Title: Extracellular matrix-enriched proteome of healthy human ovary

Healthy human ovarian tissue was collected at surgery and subjected to sequential extraction. This removes cytosolic, nuclear, membrane and cytoskeletal proteins and leaves an insoluble fraction enriched in extracellular matrix, which was analysed by label-free mass spectrometry. The ovary is a stroma-rich organ and a common site where high-grade serous cancer cells from the fallopian tube establish themselves.

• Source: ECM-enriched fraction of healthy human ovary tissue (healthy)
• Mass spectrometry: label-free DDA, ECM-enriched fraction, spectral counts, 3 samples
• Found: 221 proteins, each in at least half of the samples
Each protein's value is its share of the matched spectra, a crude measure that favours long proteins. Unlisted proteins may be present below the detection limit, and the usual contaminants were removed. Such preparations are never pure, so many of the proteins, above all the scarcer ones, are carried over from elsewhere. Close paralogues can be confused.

1. COL6A3, Collagen alpha-3(VI) chain [P12111]	71000 ppm, usual location: secreted and extracellular space
2. FBN1, Fibrillin-1 [P35555]	43000 ppm, usual location: secreted and extracellular space
3. COL1A1, Collagen alpha-1(I) chain [P02452]	39000 ppm, usual location: secreted and extracellular space
4. COL12A1, Collagen alpha-1(XII) chain [Q99715]	33000 ppm, usual location: secreted and extracellular space
5. H2AC4, Histone H2A type 1-B/E [P04908]	29000 ppm, usual location: nucleus and chromosome
6. COL14A1, Collagen alpha-1(XIV) chain [Q05707]	27000 ppm, usual location: secreted and extracellular space
7. COL1A2, Collagen alpha-2(I) chain [P08123]	25000 ppm, usual location: secreted and extracellular space
8. VIM, Vimentin [P08670]	24000 ppm, usual location: cytoplasm and cytoskeleton
9. H4C1, Histone H4 [P62805]	24000 ppm, usual location: nucleus and chromosome
10. LMNA, Prelamin-A/C [P02545]	22000 ppm, usual location: nucleus and nucleoplasm
11. COL6A1, Collagen alpha-1(VI) chain [P12109]	18000 ppm, usual location: secreted and extracellular space
12. MYH11, Myosin-11 [P35749]	18000 ppm, usual location: melanosome
13. H2BC9, Histone H2B type 1-H [Q93079]	17000 ppm, usual location: nucleus and chromosome
14. FLNA, Filamin-A [P21333]	17000 ppm, usual location: cytoplasm and cell cortex
15. ACTA2, Actin, aortic smooth muscle [P62736]	17000 ppm, usual location: cytoplasm and cytoskeleton
16. MYH9, Myosin-9 [P35579]	16000 ppm, usual location: cytoplasm and cytoskeleton
17. TUBB, Tubulin beta chain [P07437]	16000 ppm, usual location: cytoplasm and cytoskeleton
18. DCN, Decorin [P07585]	14000 ppm, usual location: secreted and extracellular space
19. ALB, Albumin [P02768]	14000 ppm, usual location: secreted
20. ACTB, Actin, cytoplasmic 1 [P60709]	13000 ppm, usual location: cytoplasm and cytoskeleton
21. COL6A2, Collagen alpha-2(VI) chain [P12110]	13000 ppm, usual location: secreted and extracellular space
22. EMILIN1, EMILIN-1 [Q9Y6C2]	13000 ppm, usual location: secreted and extracellular space
23. TLN1, Talin-1 [Q9Y490]	13000 ppm, usual location: cell projection and ruffle membrane
24. OGN, Mimecan [P20774]	12000 ppm, usual location: secreted and extracellular space
25. HSPG2, Basement membrane-specific heparan sulfate proteoglycan core protein [P98160]	11000 ppm, usual location: secreted and extracellular space
26. LAMB2, Laminin subunit beta-2 [P55268]	11000 ppm, usual location: secreted and extracellular space
27. LGALS1, Galectin-1 [P09382]	11000 ppm, usual location: secreted and extracellular space
28. TUBA1B, Tubulin alpha-1B chain [P68363]	11000 ppm, usual location: cytoplasm and cytoskeleton
29. LUM, Lumican [P51884]	10000 ppm, usual location: secreted and extracellular space
30. LAMC1, Laminin subunit gamma-1 [P11047]	8700 ppm, usual location: secreted and extracellular space
31. SPTAN1, Spectrin alpha chain, non-erythrocytic 1 [Q13813]	6800 ppm, usual location: cytoplasm and cytoskeleton
32. H1-3, Histone H1.3 [P16402]	6800 ppm, usual location: nucleus and chromosome
33. HSPB1, Heat shock protein beta-1 [P04792]	6600 ppm, usual location: cytoplasm and nucleus
34. IGKC, Immunoglobulin kappa constant [P01834]	6400 ppm, usual location: secreted and cell membrane
35. H1-0, Histone H1.0 [P07305]	6200 ppm, usual location: nucleus and chromosome
36. H3C1, Histone H3.1 [P68431]	6100 ppm, usual location: nucleus and chromosome
37. LMNB2, Lamin-B2 [Q03252]	6000 ppm, usual location: nucleus
38. HSPA8, Heat shock cognate 71 kDa protein [P11142]	5600 ppm, usual location: cytoplasm and melanosome
39. PRELP, Prolargin [P51888]	5200 ppm, usual location: secreted and extracellular space
40. ANXA2, Annexin A2 [P07355]	4600 ppm, usual location: secreted and extracellular space
41. OLFML1, Olfactomedin-like protein 1 [Q6UWY5]	4400 ppm, usual location: secreted
42. AHNAK, Neuroblast differentiation-associated protein AHNAK [Q09666]	4300 ppm, usual location: nucleus
43. COL3A1, Collagen alpha-1(III) chain [P02461]	4200 ppm, usual location: secreted and extracellular space
44. HBB, Hemoglobin subunit beta [P68871]	4100 ppm
45. P0DOX5, Immunoglobulin gamma-1 heavy chain	4100 ppm, usual location: secreted and cell membrane
46. BGN, Biglycan [P21810]	4000 ppm, usual location: secreted and extracellular space
47. CLU, Clusterin [P10909]	4000 ppm, usual location: secreted and cytoplasm
48. VTN, Vitronectin [P04004]	3800 ppm, usual location: secreted and extracellular space
49. TGFBI, Transforming growth factor-beta-induced protein ig-h3 [Q15582]	3800 ppm, usual location: secreted and extracellular space
50. HNRNPM, Heterogeneous nuclear ribonucleoprotein M [P52272]	3700 ppm, usual location: nucleus and nucleolus
51. GSN, Gelsolin [P06396]	3700 ppm, usual location: cytoplasm and cytoskeleton
52. APCS, Serum amyloid P-component [P02743]	3700 ppm, usual location: secreted
53. HSPA1A, Heat shock 70 kDa protein 1A [P0DMV8]	3500 ppm, usual location: cytoplasm and nucleus
54. MYH10, Myosin-10 [P35580]	3400 ppm, usual location: cell projection and lamellipodium
55. IGLC2, Immunoglobulin lambda constant 2 [P0DOY2]	3300 ppm, usual location: secreted and cell membrane
56. RPL7A, Large ribosomal subunit protein eL8 [P62424]	3200 ppm, usual location: cytoplasm
57. TGM2, Protein-glutamine gamma-glutamyltransferase 2 [P21980]	3200 ppm, usual location: cytoplasm and cytosol
58. TAGLN, Transgelin [Q01995]	3200 ppm, usual location: cytoplasm
59. C3, Complement C3 [P01024]	3100 ppm, usual location: secreted and cell surface
60. MYL6, Myosin light polypeptide 6 [P60660]	3000 ppm
61. FN1, Fibronectin [P02751]	2900 ppm, usual location: secreted and extracellular space
62. C9, Complement component C9 [P02748]	2900 ppm, usual location: secreted and target cell membrane
63. CAVIN1, Caveolae-associated protein 1 [Q6NZI2]	2800 ppm, usual location: membrane and caveola
64. FGB, Fibrinogen beta chain [P02675]	2800 ppm, usual location: secreted
65. XRCC5, X-ray repair cross-complementing protein 5 [P13010]	2800 ppm, usual location: nucleus and nucleolus
66. ATP5F1A, ATP synthase F(1) complex subunit alpha, mitochondrial [P25705]	2700 ppm, usual location: mitochondrion and cell membrane
67. FGA, Fibrinogen alpha chain [P02671]	2600 ppm, usual location: secreted
68. PGK1, Phosphoglycerate kinase 1 [P00558]	2600 ppm, usual location: cytoplasm and cytosol
69. LAMA5, Laminin subunit alpha-5 [O15230]	2600 ppm, usual location: secreted and extracellular space
70. PRDX1, Peroxiredoxin-1 [Q06830]	2500 ppm, usual location: cytoplasm and melanosome
71. NUMA1, Nuclear mitotic apparatus protein 1 [Q14980]	2400 ppm, usual location: nucleus and nucleoplasm
72. PKM, Pyruvate kinase PKM [P14618]	2400 ppm, usual location: cytoplasm and nucleus
73. TNXB, Tenascin-X [P22105]	2400 ppm, usual location: secreted and extracellular space
74. VCL, Vinculin [P18206]	2400 ppm, usual location: cell membrane and cell junction
75. SPTBN1, Spectrin beta chain, non-erythrocytic 1 [Q01082]	2400 ppm, usual location: cytoplasm and cytoskeleton
76. H1-10, Histone H1.10 [Q92522]	2200 ppm, usual location: nucleus and chromosome
77. SERPINA1, Alpha-1-antitrypsin [P01009]	2200 ppm, usual location: secreted and endoplasmic reticulum
78. MAOB, Amine oxidase [flavin-containing] B [P27338]	2200 ppm, usual location: mitochondrion
79. C4A, Complement C4-A [P0C0L4]	2200 ppm, usual location: secreted and synapse
80. ERLIN2, Erlin-2 [O94905]	2100 ppm, usual location: endoplasmic reticulum
81. VDAC1, Non-selective voltage-gated ion channel VDAC1 [P21796]	2100 ppm, usual location: mitochondrion and cell membrane
82. RPN2, Dolichyl-diphosphooligosaccharide--protein glycosyltransferase subunit 2 [P04844]	2000 ppm, usual location: endoplasmic reticulum
83. CD81, CD81 antigen [P60033]	2000 ppm, usual location: cell membrane and basolateral cell membrane
84. HP1BP3, Heterochromatin protein 1-binding protein 3 [Q5SSJ5]	2000 ppm, usual location: nucleus and chromosome
85. ENO1, Alpha-enolase [P06733]	2000 ppm, usual location: cytoplasm and cell membrane
86. TUBB4B, Tubulin beta-4B chain [P68371]	2000 ppm, usual location: cytoplasm and cytoskeleton
87. HNRNPH1, Heterogeneous nuclear ribonucleoprotein H [P31943]	2000 ppm, usual location: nucleus and nucleoplasm
88. OLFML3, Olfactomedin-like protein 3 [Q9NRN5]	1900 ppm, usual location: secreted
89. ATP5F1B, ATP synthase F(1) complex subunit beta, mitochondrial [P06576]	1900 ppm, usual location: mitochondrion
90. ANXA5, Annexin A5 [P08758]	1900 ppm
91. PLEC, Plectin [Q15149]	1900 ppm, usual location: cytoplasm and cytoskeleton
92. NPM1, Nucleophosmin [P06748]	1800 ppm, usual location: nucleus and nucleolus
93. YWHAE, 14-3-3 protein epsilon [P62258]	1800 ppm, usual location: nucleus and cytoplasm
94. HNRNPK, Heterogeneous nuclear ribonucleoprotein K [P61978]	1800 ppm, usual location: cytoplasm and nucleus
95. PCBP1, Poly(rC)-binding protein 1 [Q15365]	1800 ppm, usual location: nucleus and cytoplasm
96. HNRNPU, Heterogeneous nuclear ribonucleoprotein U [Q00839]	1800 ppm, usual location: nucleus and chromosome
97. ANXA1, Annexin A1 [P04083]	1800 ppm, usual location: nucleus and cytoplasm
98. PRDX6, Peroxiredoxin-6 [P30041]	1700 ppm, usual location: cytoplasm and lysosome
99. UBA52, Ubiquitin-ribosomal protein eL40 fusion protein [P62987]	1700 ppm, usual location: cytoplasm and nucleus
100. XRCC6, X-ray repair cross-complementing protein 6 [P12956]	1700 ppm, usual location: nucleus and chromosome
101. RPS3, Small ribosomal subunit protein uS3 [P23396]	1700 ppm, usual location: cytoplasm and nucleus
102. HADHA, Trifunctional enzyme subunit alpha, mitochondrial [P40939]	1700 ppm, usual location: mitochondrion
103. TUFM, Elongation factor Tu, mitochondrial [P49411]	1700 ppm, usual location: mitochondrion
104. MATR3, Matrin-3 [P43243]	1700 ppm, usual location: nucleus
105. MYO1C, Unconventional myosin-Ic [O00159]	1600 ppm, usual location: cytoplasm and nucleus
106. SERPINC1, Antithrombin-III [P01008]	1600 ppm, usual location: secreted and extracellular space
107. GNB1, Guanine nucleotide-binding protein G(I)/G(S)/G(T) subunit beta-1 [P62873]	1500 ppm
108. YWHAZ, 14-3-3 protein zeta/delta [P63104]	1500 ppm, usual location: cytoplasm and melanosome
109. ATP1A1, Sodium/potassium-transporting ATPase subunit alpha-1 [P05023]	1500 ppm, usual location: cell membrane and basolateral cell membrane
110. DES, Desmin [P17661]	1500 ppm, usual location: cytoplasm and myofibril
111. PTBP1, Polypyrimidine tract-binding protein 1 [P26599]	1500 ppm, usual location: nucleus
112. YWHAQ, 14-3-3 protein theta [P27348]	1500 ppm, usual location: cytoplasm
113. ACTN4, Alpha-actinin-4 [O43707]	1500 ppm, usual location: nucleus and cytoplasm
114. EEF1A1, Elongation factor 1-alpha 1 [P68104]	1400 ppm, usual location: cytoplasm and nucleus
115. FGG, Fibrinogen gamma chain [P02679]	1400 ppm, usual location: secreted
116. RPL23, Large ribosomal subunit protein uL14 [P62829]	1400 ppm, usual location: cytoplasm
117. HSP90AA1, Heat shock protein HSP 90-alpha [P07900]	1400 ppm, usual location: nucleus and cytoplasm
118. EEF2, Elongation factor 2 [P13639]	1300 ppm, usual location: cytoplasm and nucleus
119. APOE, Apolipoprotein E [P02649]	1300 ppm, usual location: secreted and extracellular space
120. NID2, Nidogen-2 [Q14112]	1300 ppm, usual location: secreted and extracellular space
121. RPN1, Dolichyl-diphosphooligosaccharide--protein glycosyltransferase subunit 1 [P04843]	1300 ppm, usual location: endoplasmic reticulum and melanosome
122. MECP2, Methyl-CpG-binding protein 2 [P51608]	1300 ppm, usual location: nucleus
123. COL5A2, Collagen alpha-2(V) chain [P05997]	1300 ppm, usual location: secreted and extracellular space
124. ILK, Scaffold protein ILK [Q13418]	1300 ppm, usual location: cell junction and focal adhesion
125. MYL9, Myosin regulatory light polypeptide 9 [P24844]	1300 ppm, usual location: cytoplasm and cytoskeleton
126. TMEM43, Transmembrane protein 43 [Q9BTV4]	1200 ppm, usual location: endoplasmic reticulum and nucleus
127. LMNB1, Lamin-B1 [P20700]	1200 ppm, usual location: nucleus
128. ALDH1A1, Aldehyde dehydrogenase 1A1 [P00352]	1200 ppm, usual location: cytoplasm and cytosol
129. PPP2R1A, Serine/threonine-protein phosphatase 2A 65 kDa regulatory subunit A alpha isoform [P30153]	1200 ppm, usual location: cytoplasm and nucleus
130. TMPO, Lamina-associated polypeptide 2, isoforms beta/gamma [P42167]	1200 ppm, usual location: nucleus and cytoplasm
131. ITGB1, Integrin beta-1 [P05556]	1200 ppm, usual location: cell membrane and cell projection
132. NOP58, Nucleolar protein 58 [Q9Y2X3]	1200 ppm, usual location: nucleus and nucleolus
133. MACROH2A1, Core histone macro-H2A.1 [O75367]	1200 ppm, usual location: nucleus and chromosome
134. PHB1, Prohibitin 1 [P35232]	1200 ppm, usual location: mitochondrion and nucleus
135. DDX17, Probable ATP-dependent RNA helicase DDX17 [Q92841]	1200 ppm, usual location: nucleus and nucleolus
136. DPT, Dermatopontin [Q07507]	1100 ppm, usual location: secreted and extracellular space
137. AMBP, Protein AMBP [P02760]	1100 ppm, usual location: secreted and endoplasmic reticulum
138. ACAT1, Acetyl-CoA acetyltransferase, mitochondrial [P24752]	1100 ppm, usual location: mitochondrion
139. CANX, Calnexin [P27824]	1100 ppm, usual location: endoplasmic reticulum and mitochondrion
140. SFPQ, Splicing factor, proline- and glutamine-rich [P23246]	1100 ppm, usual location: nucleus and cytoplasm
141. CLTC, Clathrin heavy chain 1 [Q00610]	1100 ppm, usual location: cytoplasmic vesicle membrane and membrane
142. IMMT, MICOS complex subunit MIC60 [Q16891]	1000 ppm, usual location: mitochondrion
143. NOP56, Nucleolar protein 56 [O00567]	1000 ppm, usual location: nucleus and nucleolus
144. BCAM, Basal cell adhesion molecule [P50895]	1000 ppm, usual location: cell membrane
145. RPLP2, Large ribosomal subunit protein P2 [P05387]	1000 ppm
146. NT5E, 5'-nucleotidase [P21589]	990 ppm, usual location: cell membrane
147. HBA1, Hemoglobin subunit alpha [P69905]	990 ppm
148. PDCD6IP, Programmed cell death 6-interacting protein [Q8WUM4]	990 ppm, usual location: cytoplasm and cytosol
149. KPNB1, Importin subunit beta-1 [Q14974]	980 ppm, usual location: cytoplasm and nucleus
150. IGHG2, Immunoglobulin heavy constant gamma 2 [P01859]	980 ppm, usual location: secreted and cell membrane
151. DPYSL2, Dihydropyrimidinase-related protein 2 [Q16555]	970 ppm, usual location: cytoplasm and cytosol
152. YWHAB, 14-3-3 protein beta/alpha [P31946]	950 ppm, usual location: cytoplasm and melanosome
153. PDIA3, Protein disulfide-isomerase A3 [P30101]	950 ppm, usual location: endoplasmic reticulum and melanosome
154. KHDRBS1, KH domain-containing, RNA-binding, signal transduction-associated protein 1 [Q07666]	930 ppm, usual location: nucleus and cytoplasm
155. VDAC2, Non-selective voltage-gated ion channel VDAC2 [P45880]	930 ppm, usual location: mitochondrion and membrane
156. ATP2B4, Plasma membrane calcium-transporting ATPase 4 [P23634]	900 ppm, usual location: cell membrane and cell projection
157. IGHA1, Immunoglobulin heavy constant alpha 1 [P01876]	900 ppm, usual location: secreted and cell membrane
158. RPLP0, Large ribosomal subunit protein uL10 [P05388]	900 ppm, usual location: nucleus and cytoplasm
159. EMD, Emerin [P50402]	880 ppm, usual location: nucleus
160. MFAP2, Microfibrillar-associated protein 2 [P55001]	880 ppm, usual location: secreted and extracellular space
161. RPL11, Large ribosomal subunit protein uL5 [P62913]	860 ppm, usual location: nucleus and nucleolus
162. VCP, Transitional endoplasmic reticulum ATPase [P55072]	840 ppm, usual location: cytoplasm and cytosol
163. EHD2, EH domain-containing protein 2 [Q9NZN4]	840 ppm, usual location: cell membrane and membrane
164. LAMB1, Laminin subunit beta-1 [P07942]	840 ppm, usual location: secreted and extracellular space
165. GNB2, Guanine nucleotide-binding protein G(I)/G(S)/G(T) subunit beta-2 [P62879]	840 ppm, usual location: cytoplasm and perinuclear region
166. FUS, RNA-binding protein FUS [P35637]	840 ppm, usual location: nucleus
167. COL16A1, Collagen alpha-1(XVI) chain [Q07092]	840 ppm, usual location: secreted and extracellular space
168. RPL4, Large ribosomal subunit protein uL4 [P36578]	830 ppm, usual location: cytoplasm
169. EPB41L2, Band 4.1-like protein 2 [O43491]	820 ppm, usual location: cytoplasm and cytoskeleton
170. HNRNPC, Heterogeneous nuclear ribonucleoproteins C1/C2 [P07910]	770 ppm, usual location: nucleus
171. LAMA4, Laminin subunit alpha-4 [Q16363]	770 ppm, usual location: secreted and extracellular space
172. ENPP6, Glycerophosphocholine cholinephosphodiesterase ENPP6 [Q6UWR7]	770 ppm, usual location: cell membrane
173. COL18A1, Collagen alpha-1(XVIII) chain [P39060]	720 ppm, usual location: secreted and extracellular space
174. SEPTIN7, Septin-7 [Q16181]	720 ppm, usual location: cytoplasm and chromosome
175. PHB2, Prohibitin-2 [Q99623]	720 ppm, usual location: mitochondrion and cytoplasm
176. RPS25, Small ribosomal subunit protein eS25 [P62851]	700 ppm, usual location: cytoplasm
177. ACTN1, Alpha-actinin-1 [P12814]	690 ppm, usual location: cytoplasm and cytoskeleton
178. HCFC1, Host cell factor 1 [P51610]	690 ppm, usual location: cytoplasm and nucleus
179. RPS19, Small ribosomal subunit protein eS19 [P39019]	690 ppm, usual location: cytoplasm and nucleus
180. YWHAG, 14-3-3 protein gamma [P61981]	690 ppm, usual location: cytoplasm and cytosol
181. HNRNPA3, Heterogeneous nuclear ribonucleoprotein A3 [P51991]	690 ppm, usual location: nucleus
182. NCL, Nucleolin [P19338]	690 ppm, usual location: nucleus and nucleolus
183. HNRNPH3, Heterogeneous nuclear ribonucleoprotein H3 [P31942]	670 ppm, usual location: nucleus
184. HNRNPA2B1, Heterogeneous nuclear ribonucleoproteins A2/B1 [P22626]	670 ppm, usual location: nucleus and nucleoplasm
185. HSPB6, Heat shock protein beta-6 [O14558]	670 ppm, usual location: cytoplasm and nucleus
186. STOM, Stomatin [P27105]	610 ppm, usual location: cell membrane and cytoplasm
187. RPL12, Large ribosomal subunit protein uL11 [P30050]	610 ppm, usual location: cytoplasm
188. VAT1, Synaptic vesicle membrane protein VAT-1 homolog [Q99536]	590 ppm, usual location: cytoplasm and mitochondrion
189. MATN2, Matrilin-2 [O00339]	590 ppm, usual location: secreted
190. PURA, Transcriptional activator protein Pur-alpha [Q00577]	590 ppm, usual location: nucleus
191. CHCHD3, MICOS complex subunit MIC19 [Q9NX63]	580 ppm, usual location: mitochondrion and cytoplasm
192. BCAP31, B-cell receptor-associated protein 31 [P51572]	580 ppm, usual location: endoplasmic reticulum
193. PRKDC, DNA-dependent protein kinase catalytic subunit [P78527]	580 ppm, usual location: nucleus and nucleolus
194. RPLP1, Large ribosomal subunit protein P1 [P05386]	580 ppm
195. U2AF2, Splicing factor U2AF 65 kDa subunit [P26368]	580 ppm, usual location: nucleus
196. PPIB, Peptidyl-prolyl cis-trans isomerase B [P23284]	580 ppm, usual location: virion and endoplasmic reticulum
197. COL4A2, Collagen alpha-2(IV) chain [P08572]	560 ppm, usual location: secreted and extracellular space
198. HSP90B1, Endoplasmin [P14625]	550 ppm, usual location: endoplasmic reticulum and sarcoplasmic reticulum lumen
199. FERMT2, Fermitin family homolog 2 [Q96AC1]	550 ppm, usual location: cytoplasm and cell cortex
200. HSPA9, Stress-70 protein, mitochondrial [P38646]	550 ppm, usual location: mitochondrion and nucleus
201. DYNC1H1, Cytoplasmic dynein 1 heavy chain 1 [Q14204]	550 ppm, usual location: cytoplasm and cytoskeleton
202. IGHG3, Immunoglobulin heavy constant gamma 3 [P01860]	550 ppm, usual location: secreted and cell membrane
203. NONO, Non-POU domain-containing octamer-binding protein [Q15233]	550 ppm, usual location: nucleus and nucleolus
204. KANK2, KN motif and ankyrin repeat domain-containing protein 2 [Q63ZY3]	550 ppm, usual location: cytoplasm and mitochondrion
205. HNRNPD, Heterogeneous nuclear ribonucleoprotein D0 [Q14103]	540 ppm, usual location: nucleus and cytoplasm
206. H2AZ1, Histone H2A.Z [P0C0S5]	450 ppm, usual location: nucleus and chromosome
207. RPS5, Small ribosomal subunit protein uS7 [P46782]	450 ppm, usual location: cytoplasm and nucleus
208. RPS17, Small ribosomal subunit protein eS17 [P08708]	450 ppm, usual location: cytoplasm and nucleus
209. SERPINH1, Serpin H1 [P50454]	450 ppm, usual location: endoplasmic reticulum
210. CTNNA1, Catenin alpha-1 [P35221]	450 ppm, usual location: cytoplasm and cytoskeleton
211. RPL31, Large ribosomal subunit protein eL31 [P62899]	450 ppm, usual location: cytoplasm
212. ERLIN1, Erlin-1 [O75477]	450 ppm, usual location: endoplasmic reticulum
213. APOA2, Apolipoprotein A-II [P02652]	420 ppm, usual location: secreted
214. HSPA5, Endoplasmic reticulum chaperone BiP [P11021]	420 ppm, usual location: endoplasmic reticulum and melanosome
215. HNRNPR, Heterogeneous nuclear ribonucleoprotein R [O43390]	420 ppm, usual location: nucleus and microsome
216. CCT3, T-complex protein 1 subunit gamma [P49368]	420 ppm, usual location: cytoplasm
217. S100A11, Protein S100-A11 [P31949]	420 ppm, usual location: cytoplasm and nucleus
218. MDH2, Malate dehydrogenase, mitochondrial [P40926]	420 ppm, usual location: mitochondrion
219. GAPDH, Glyceraldehyde-3-phosphate dehydrogenase [P04406]	420 ppm, usual location: cytoplasm and cytosol
220. TPR, Nucleoprotein TPR [P12270]	420 ppm, usual location: nucleus and nuclear pore complex
221. RALY, RNA-binding protein Raly [Q9UKM9]	420 ppm, usual location: nucleus

Collagens of types I, VI, XII and XIV, fibrillin-1 and small leucine-rich proteoglycans such as decorin, mimecan and lumican are prominent, in keeping with the collagen-dense ovarian stroma. Histones, lamins and RNA-binding proteins show that much nuclear material survived the extraction. Albumin, haemoglobin and immunoglobulins come from blood retained in the tissue.